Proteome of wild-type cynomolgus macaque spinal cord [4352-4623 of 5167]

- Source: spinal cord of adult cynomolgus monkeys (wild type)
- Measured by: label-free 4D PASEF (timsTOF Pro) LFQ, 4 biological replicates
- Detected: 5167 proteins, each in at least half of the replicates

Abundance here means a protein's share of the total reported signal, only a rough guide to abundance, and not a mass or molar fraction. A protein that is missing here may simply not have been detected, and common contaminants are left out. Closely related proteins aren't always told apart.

| gene name | description | share (ppm) |
| --- | --- | --- |
| MYH7 | Myosin heavy chain 7 | 1.9 |
| EGM_05524 | sn-1-specific diacylglycerol lipase | 1.9 |
| EGM_10741 | Protein O-linked-mannose beta-1,4-N-acetylglucosaminyltransferase 2 | 1.9 |
| Q4R4J8 | Brain cDNA, clone: QtrA-10238, similar to human peroxisomal long-chain acyl-coA thioesterase (ZAP128),mRNA, RefSeq: NM_006821.3 | 1.9 |
| EGM_14127 | Forkhead box O3 | 1.9 |
| EGM_02127 | Band 4.1 C-terminal domain-containing protein | 1.9 |
| G7PAN0 | Neuroendocrine protein 7B2 | 1.9 |
| MYO1B | Myosin IB | 1.9 |
| PRPF3 | U4/U6 small nuclear ribonucleoprotein Prp3 | 1.9 |
| EGM_01155 | Ephrin RBD domain-containing protein | 1.9 |
| EGM_17354 | Sodium/potassium-transporting ATPase subunit beta-1-interacting protein | 1.9 |
| EGM_02842 | Lipase maturation factor | 1.9 |
| CADPS2 | Calcium dependent secretion activator 2 | 1.9 |
| HEXA | Beta-hexosaminidase | 1.9 |
| I7GES5 | Macaca fascicularis brain cDNA clone: QtrA-16680, similar to human spectrin, alpha, non-erythrocytic 1 (alpha-fodrin)(SPTAN1), mRNA, RefSeq: NM_003127.1 | 1.9 |
| ITIH2 | Inter-alpha-trypsin inhibitor heavy chain 2 | 1.9 |
| EGM_05528 | Cleavage and polyadenylation specificity factor 59 kDa subunit | 1.9 |
| UNC13A | Unc-13 homolog A | 1.9 |
| EGM_16908 | Serine/threonine-protein phosphatase 4 regulatory subunit 4 | 1.9 |
| PMM1 | Phosphomannomutase | 1.8 |
| ARIH2 | RBR-type E3 ubiquitin transferase | 1.8 |
| TOP1 | DNA topoisomerase I | 1.8 |
| TIMM21 | Mitochondrial import inner membrane translocase subunit Tim21 | 1.8 |
| DPM1 | Dolichol-phosphate mannosyltransferase subunit 1 | 1.8 |
| EGM_02027 | Troponin C, skeletal muscle | 1.8 |
| EGM_01112 | Protein S100 | 1.8 |
| EGM_07226 | Large neutral amino acids transporter small subunit 4 | 1.8 |
| EGM_014 | Major facilitator superfamily domain-containing protein 4A | 1.8 |
| CPD | Carboxypeptidase D | 1.8 |
| DAB2IP | DAB2 interacting protein | 1.8 |
| EGM_16135 | Ubiquitin-like protein SB132 | 1.8 |
| A0A2K5VIT1 | MIA SH3 domain ER export factor 2 | 1.8 |
| BLTP2 | Bridge-like lipid transfer protein family member 2 | 1.8 |
| OPHN1 | Oligophrenin-1 | 1.8 |
| POFUT1 | GDP-fucose protein O-fucosyltransferase 1 | 1.8 |
| NUP98 | Nuclear pore complex protein Nup98-Nup96 | 1.8 |
| JCAD | Junctional cadherin 5 associated | 1.8 |
| PROZ | Protein Z, vitamin K dependent plasma glycoprotein | 1.8 |
| EGM_05376 | RNA-binding motif protein 4B | 1.8 |
| RIMS1 | Regulating synaptic membrane exocytosis 1 | 1.8 |
| SPIRE1 | Protein spire homolog 1 | 1.8 |
| RTN4R | Reticulon-4 receptor | 1.8 |
| AGO2 | Protein argonaute-2 | 1.8 |
| EGM_20018 | RING-type domain-containing protein | 1.8 |
| EGM_03633 | Sm protein F | 1.8 |
| SLC30A1 | Proton-coupled zinc antiporter SLC30A1 | 1.8 |
| HACL1 | 2-hydroxyacyl-CoA lyase 1 | 1.8 |
| FHIP2A | FHF complex subunit HOOK interacting protein 2A | 1.8 |
| ARFGAP3 | ADP-ribosylation factor GTPase-activating protein 3 | 1.8 |
| EGM_04942 | Mannosyl-oligosaccharide glucosidase | 1.8 |
| EGM_18746 | Wiskott-Aldrich syndrome protein | 1.8 |
| EGM_05926 | Serum deprivation response factor-related gene product that binds to C-kinase | 1.8 |
| SLC7A5 | Solute carrier family 7 member 5 | 1.8 |
| A0A2K5UE84 | Calpain small subunit 1 | 1.8 |
| EGM_14216 | Amidohydrolase-related domain-containing protein | 1.8 |
| NT5C3A | 5-nucleotidase | 1.8 |
| PPTC7 | Protein phosphatase | 1.8 |
| SEZ6L2 | Seizure related 6 homolog like 2 | 1.8 |
| EGM_19096 | Angiomotin C-terminal domain-containing protein | 1.8 |
| FCN3 | Ficolin 3 | 1.8 |
| PPP1R12B | Protein phosphatase 1 regulatory subunit | 1.8 |
| EGM_20556 | BLOC-1-related complex subunit 7 | 1.8 |
| PGBD5 | PiggyBac transposable element derived 5 | 1.7 |
| TTC39B | Tetratricopeptide repeat protein 39B | 1.7 |
| EGM_18979 | Protein diaphanous homolog 2 | 1.7 |
| CHN2 | Chimaerin | 1.7 |
| EGM_07081 | Argininosuccinate synthase | 1.7 |
| PDS5B | PDS5 cohesin associated factor B | 1.7 |
| Q4R3E1 | Testis cDNA clone: QtsA-17661, similar to human catenin (cadherin-associated protein), alpha 1, 102kDa(CTNNA1) | 1.7 |
| EGM_02867 | ELKS/Rab6-interacting/CAST family member 1 | 1.7 |
| EGM_20240 | MACPF domain-containing protein | 1.7 |
| EGM_07867 | WIP-related protein | 1.7 |
| RAB30 | RAB30, member RAS oncogene family | 1.7 |
| PDE8A | Phosphodiesterase | 1.7 |
| PTPRK | protein-tyrosine-phosphatase | 1.7 |
| SLC2A13 | Solute carrier family 2 member 13 | 1.7 |
| SRPK1 | Testis cDNA, clone: QtsA-15346, similar to human SFRS protein kinase 1 (SRPK1) | 1.7 |
| MTPAP | Testis cDNA clone: QtsA-14436, similar to human PAP associated domain containing 1 (PAPD1) | 1.7 |
| EGM_14285 | RELT-like protein 1 | 1.7 |
| NOVA2 | NOVA alternative splicing regulator 2 | 1.7 |
| EGM_00541 | C2 domain-containing protein | 1.7 |
| A0A7N9D738 | Macaca fascicularis brain cDNA clone: QtrA-11088, similar to human splicing factor, arginine/serine-rich 15 (SFRS15), mRNA, RefSeq: NM_020706.1 | 1.7 |
| ABCD2 | ATP binding cassette subfamily D member 2 | 1.7 |
| EGM_04745 | non-specific serine/threonine protein kinase | 1.7 |
| EGM_10989 | Selenoprotein T | 1.7 |
| STK4 | non-specific serine/threonine protein kinase | 1.7 |
| UCHL5 | ubiquitinyl hydrolase 1 | 1.7 |
| PLCL2 | Phosphoinositide phospholipase C | 1.7 |
| TBC1D23 | TBC1 domain family member 23 | 1.7 |
| RIGI | Activating signal cointegrator 1 complex subunit 3 | 1.7 |
| MBNL1 | Muscleblind like splicing regulator 1 | 1.7 |
| COBLL1 | Cordon-bleu WH2 repeat protein like 1 | 1.7 |
| PDGFRB | Platelet-derived growth factor receptor beta | 1.7 |
| CIAO3 | Cytosolic iron-sulfur assembly component 3 | 1.7 |
| EPHA4 | receptor protein-tyrosine kinase | 1.6 |
| PTPN2 | Protein tyrosine phosphatase non-receptor type 2 | 1.6 |
| RAB12 | RAB12, member RAS oncogene family | 1.6 |
| PPM1L | Protein phosphatase, Mg2+/Mn2+ dependent 1L | 1.6 |
| UBE2J1 | Ubiquitin conjugating enzyme E2 J1 | 1.6 |
| A0A2K5VN00 | Serum amyloid A protein | 1.6 |
| NDEL1 | Nuclear distribution protein nudE-like 1 | 1.6 |
| EGM_19705 | Coiled-coil domain-containing protein 51 | 1.6 |
| NRGN | Neurogranin | 1.6 |
| SERINC5 | Serine incorporator 5 | 1.6 |
| TIMM23 | Mitochondrial import inner membrane translocase subunit TIM23 | 1.6 |
| EGM_01784 | Rab proteins geranylgeranyltransferase component A | 1.6 |
| EGM_05588 | Serpin domain-containing protein | 1.6 |
| XRN2 | 5-3 exoribonuclease 2 | 1.6 |
| SLC22A23 | Solute carrier family 22 member 23 | 1.6 |
| EGM_04400 | LisH domain-containing protein ARMC9 | 1.6 |
| CPSF3 | Cleavage and polyadenylation specific factor 3 | 1.6 |
| ZNF207 | Testis cDNA clone: QtsA-11342, similar to human zinc finger protein 207 (ZNF207) | 1.6 |
| TP53I11 | Tumor protein p53-inducible protein 11 | 1.6 |
| SYNPO | Synaptopodin | 1.6 |
| EPN3 | Spermatogenesis-associated protein 20 | 1.6 |
| KCTD4 | Macaca fascicularis brain cDNA clone: QflA-18452, similar to human potassium channel tetramerisation domain containing 4(KCTD4), mRNA, RefSeq: NM_198404.1 | 1.6 |
| TUBGCP4 | Gamma-tubulin complex component | 1.6 |
| EGM_19921 | Transporter | 1.6 |
| AOC3 | Amine oxidase | 1.6 |
| PSEN1 | Presenilin-1 | 1.6 |
| RBM26 | RNA binding motif protein 26 | 1.6 |
| CDH11 | Cadherin 11 | 1.6 |
| CRACD | Capping protein inhibiting regulator of actin dynamics | 1.6 |
| RLBP1 | Retinaldehyde binding protein 1 | 1.6 |
| YTHDC1 | YTH domain-containing family protein | 1.6 |
| EGM_10718 | FYVE and coiled-coil domain-containing protein 1 | 1.6 |
| EGM_04567 | phosphatidate phosphatase | 1.6 |
| PRPF40A | Pre-mRNA processing factor 40 homolog A | 1.6 |
| RASGRP2 | RAS guanyl releasing protein 2 | 1.6 |
| PCID2 | PCI domain-containing protein 2 | 1.6 |
| CPXM2 | Carboxypeptidase X, M14 family member 2 | 1.6 |
| SLC8A3 | Solute carrier family 8 member A3 | 1.6 |
| RAB3B | Ras-related protein Rab-3 | 1.6 |
| FUT8 | Alpha-(1,6)-fucosyltransferase | 1.6 |
| I7GKZ1 | Beta-1,4-glucuronyltransferase 1 | 1.6 |
| EGM_17102 | Protein N33 | 1.6 |
| HDAC2 | Histone deacetylase 2 | 1.6 |
| GJB6 | Gap junction protein | 1.6 |
| A0A7N9CN83 | Tetratricopeptide repeat domain 9B | 1.6 |
| EGM_07429 | Myosin heavy chain 1 | 1.6 |
| JMJD6 | Jumonji domain containing 6, arginine demethylase and lysine hydroxylase | 1.6 |
| SMG9 | Nonsense-mediated mRNA decay factor SMG9 | 1.6 |
| EGM_08343 | Protein FAM123A | 1.5 |
| EGM_11867 | Solute carrier family 12 member 4 | 1.5 |
| FNBP1L | Formin-binding protein 1-like | 1.5 |
| ICA1L | Islet cell autoantigen 1 like | 1.5 |
| EGM_04929 | Deoxynucleoside kinase domain-containing protein | 1.5 |
| ITPR3 | Inositol 1,4,5-trisphosphate receptor | 1.5 |
| EGM_18640 | MAGE domain-containing protein | 1.5 |
| MRPS31 | Small ribosomal subunit protein mS31 | 1.5 |
| DDHD1 | DDHD domain containing 1 | 1.5 |
| A0A2K5UXL4 | Ribonuclease K | 1.5 |
| EGM_18775 | CBM21 domain-containing protein | 1.5 |
| NFKB1 | Nuclear factor NF-kappa-B p105 subunit | 1.5 |
| ENTPD3 | Ectonucleoside triphosphate diphosphohydrolase 3 | 1.5 |
| PTK7 | Protein tyrosine kinase 7 (inactive) | 1.5 |
| EGM_06689 | Laminin EGF-like domain-containing protein | 1.5 |
| EGM_02014 | Nuclear receptor coactivator 5 | 1.5 |
| EGM_07365 | DNA-directed RNA polymerase subunit | 1.5 |
| EGM_00115 | Arf-GAP with coiled-coil, ANK repeat and PH domain-containing protein | 1.5 |
| GRM7 | Glutamate metabotropic receptor 7 | 1.5 |
| PCSK1 | Neuroendocrine convertase 1 | 1.5 |
| PODN | Podocan | 1.5 |
| PJA2 | Praja ring finger ubiquitin ligase 2 | 1.5 |
| NUBPL | NUBP iron-sulfur cluster assembly factor, mitochondrial | 1.5 |
| CLCN4 | Chloride channel protein | 1.5 |
| EGM_02932 | Alcadein-beta | 1.5 |
| KCNAB1 | Voltage-gated potassium channel subunit beta-1 | 1.5 |
| AFG1L | AFG1 like ATPase | 1.5 |
| TACC2 | Transforming acidic coiled-coil containing protein 2 | 1.5 |
| PANX | Pannexin | 1.5 |
| SRRM1 | Serine and arginine repetitive matrix 1 | 1.5 |
| PTPN6 | Tyrosine-protein phosphatase non-receptor type | 1.5 |
| SLC7A11 | Solute carrier family 7 member 11 | 1.5 |
| LYSMD2 | LysM domain containing 2 | 1.5 |
| INPP5B | phosphoinositide 5-phosphatase | 1.5 |
| MKRN1 | RING-type E3 ubiquitin transferase | 1.5 |
| NEU4 | exo-alpha-sialidase | 1.4 |
| ARHGEF1 | Rho guanine nucleotide exchange factor 1 | 1.4 |
| EGM_08653 | CDC16-like protein | 1.4 |
| EGM_05762 | Potassium voltage-gated channel subfamily A member 4 | 1.4 |
| BMPR2 | receptor protein serine/threonine kinase | 1.4 |
| DENND1A | DENN domain containing 1A | 1.4 |
| MYCBP2 | RCR-type E3 ubiquitin transferase | 1.4 |
| G7PXJ2 | ADF-H domain-containing protein | 1.4 |
| EFR3A | EFR3 homolog A | 1.4 |
| CLGN | Testis cDNA clone: QtsA-11027, similar to human calmegin (CLGN) | 1.4 |
| PLEKHM2 | Pleckstrin homology and RUN domain containing M2 | 1.4 |
| ETNPPL | Ethanolamine-phosphate phospho-lyase | 1.4 |
| PISD | Phosphatidylserine decarboxylase proenzyme, mitochondrial | 1.4 |
| MMAA | Metabolism of cobalamin associated A | 1.4 |
| PTPRT | protein-tyrosine-phosphatase | 1.4 |
| MRPL30 | Large ribosomal subunit protein uL30m | 1.4 |
| NKIRAS2 | Macaca fascicularis brain cDNA clone: QflA-21511, similar to human NFKB inhibitor interacting Ras-like protein 2 (NKIRAS2), mRNA, RefSeq: NM_017595.4 | 1.4 |
| PLBD1 | Phospholipase B-like | 1.4 |
| EGM_19913 | Large ribosomal subunit protein bL9m | 1.4 |
| A0A2K5WNK2 | Laminin G domain-containing protein | 1.4 |
| EGM_11831 | Tumor necrosis factor receptor type 1-associated DEATH domain protein | 1.4 |
| ECSIT | Evolutionarily conserved signaling intermediate in Toll pathway, mitochondrial | 1.4 |
| CCAR1 | Cell division cycle and apoptosis regulator 1 | 1.4 |
| EIF4E3 | Eukaryotic translation initiation factor 4E family member 3 | 1.4 |
| EGM_10594 | Inter-alpha-trypsin inhibitor heavy chain H3 | 1.4 |
| ITGAX | Integrin subunit alpha X | 1.4 |
| TIAM1 | TIAM Rac1 associated GEF 1 | 1.4 |
| C9 | Complement C9 | 1.4 |
| KBTBD6 | Kelch repeat and BTB domain containing 6 | 1.4 |
| A0A2K5V8S5 | Testis cDNA, clone: QtsA-18055, similar to human KIAA0971 protein (KIAA0971) | 1.4 |
| EGM_05290 | Troponin T, fast skeletal muscle | 1.4 |
| EGM_14713 | ELMO domain-containing protein | 1.4 |
| PDS5A | PDS5 cohesin associated factor A | 1.4 |
| EGM_21088 | Aminotransferase class I/classII domain-containing protein | 1.4 |
| RBM4 | RNA-binding protein 4 | 1.4 |
| EGM_20343 | VWFA domain-containing protein | 1.4 |
| EXOC6 | Exocyst complex component | 1.3 |
| EGM_00842 | BTB/POZ domain-containing protein | 1.3 |
| EGM_08134 | BTB domain-containing protein | 1.3 |
| PTX3 | Pentraxin 3 | 1.3 |
| THOP1 | Thimet oligopeptidase 1 | 1.3 |
| EGM_17897 | MAGUK p55 subfamily member 7 | 1.3 |
| TRIP11 | Thyroid hormone receptor interactor 11 | 1.3 |
| NECTIN1 | Nectin cell adhesion molecule 1 | 1.3 |
| SRA1 | Steroid receptor RNA activator 1 | 1.3 |
| EGM_19040 | Rab-9-like protein | 1.3 |
| SMOC1 | SPARC related modular calcium binding 1 | 1.3 |
| EGM_18379 | PH domain-containing protein | 1.3 |
| SIPA1L1 | Signal induced proliferation associated 1 like 1 | 1.3 |
| EGM_12630 | SLIT-ROBO Rho GTPase-activating protein 1 | 1.3 |
| ABCC4 | ATP binding cassette subfamily C member 4 | 1.3 |
| CDS1 | Phosphatidate cytidylyltransferase | 1.3 |
| ICA1 | Islet cell autoantigen 1 | 1.3 |
| RICTOR | RPTOR independent companion of MTOR complex 2 | 1.3 |
| EGM_02954 | C3 and PZP-like alpha-2-macroglobulin domain-containing protein 6 | 1.3 |
| EGM_18002 | Glutamate receptor | 1.3 |
| GAB2 | GRB2 associated binding protein 2 | 1.3 |
| ENPP4 | Ectonucleotide pyrophosphatase/phosphodiesterase 4 | 1.3 |
| SCN1A | Sodium channel protein | 1.3 |
| EGM_08990 | DNA-directed RNA polymerase | 1.3 |
| A0A2K5WNL1 | Arf-GAP with GTPase, ANK repeat and PH domain-containing protein 1 | 1.3 |
| C1S | Complement C1s | 1.3 |
| EGM_12775 | Protein kinase domain-containing protein | 1.3 |
| EGM_19496 | SOCS box domain-containing protein | 1.3 |
| EGM_20101 | 3beta-hydroxysteroid 3-dehydrogenase | 1.3 |
| EGM_01555 | protein-tyrosine-phosphatase | 1.3 |
| FCGR1A | High affinity immunoglobulin gamma Fc receptor I | 1.3 |
| EPB41L4B | Erythrocyte membrane protein band 4.1 like 4B | 1.3 |
| KNG1 | Kininogen 1 | 1.3 |
| EGM_19760 | Non-histone chromosomal protein HMG-14 | 1.3 |
| IGF2R | Insulin like growth factor 2 receptor | 1.3 |
| NFXL1 | Nuclear transcription factor, X-box binding like 1 | 1.3 |
| EGM_03428 | Arf-GAP with GTPase, ANK repeat and PH domain-containing protein 2 | 1.3 |
| EGM_04641 | Ethanolaminephosphotransferase 1 | 1.3 |
| DOHH | Deoxyhypusine hydroxylase | 1.3 |
| DTNBP1 | Dystrobrevin binding protein 1 | 1.3 |
| EGM_00791 | Nerve injury-induced protein 1 | 1.3 |
| EGM_18061 | USP domain-containing protein | 1.2 |
| PTN | Pleiotrophin | 1.2 |
| PLEKHA1 | Pleckstrin homology domain containing A1 | 1.2 |
| G8F2J6 | RRM domain-containing protein | 1.2 |
| AIFM2 | Apoptosis inducing factor mitochondria associated 2 | 1.2 |
| SCPEP1 | Carboxypeptidase | 1.2 |
| GAS2L1 | Growth arrest specific 2 like 1 | 1.2 |
| EGM_11655 | phosphorylase kinase | 1.2 |
| TRAFD1 | TRAF-type zinc finger domain-containing protein 1 | 1.2 |
| ADARB1 | Adenosine deaminase RNA specific B1 | 1.2 |
| NECAB2 | N-terminal EF-hand calcium binding protein 2 | 1.2 |
| EGM_18220 | Retinol-binding protein 4 | 1.2 |
| MATN2 | Matrilin 2 | 1.2 |
| DPP8 | Dipeptidyl peptidase 8 | 1.2 |
| A0A7N9CMZ0 | Overexpressed in colon carcinoma 1 protein | 1.2 |
| EGM_13173 | Valacyclovir hydrolase | 1.2 |
| RPA2 | Replication protein A2 | 1.2 |
| A0A2K5U8W4 | Ig-like domain-containing protein | 1.2 |